Schizosaccharomyces pombe oxr1, Oxidation resistance protein 1 [O14284]

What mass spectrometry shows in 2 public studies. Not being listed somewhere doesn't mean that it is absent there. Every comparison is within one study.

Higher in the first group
* fission yeast p41-nmt1:slp1 cells grown in EMM | thiamine (5 h, slp1 repression) vs 0 h | quantified only in 5 h thiamine (n=4)
* fission yeast p41-nmt1:slp1 cells grown in EMM | thiamine (6 h, slp1 repression) vs 0 h | quantified only in 6 h thiamine (n=4)
* Schizosaccharomyces pombe whole-cell lysates | phosphate-free medium for 8 h vs before starvation | 2.4-fold
* Schizosaccharomyces pombe whole-cell lysates | phosphate-free medium for 12 h vs before starvation | 2.6-fold
* Schizosaccharomyces pombe whole-cell lysates | phosphate-free medium for 24 h vs before starvation | 3.1-fold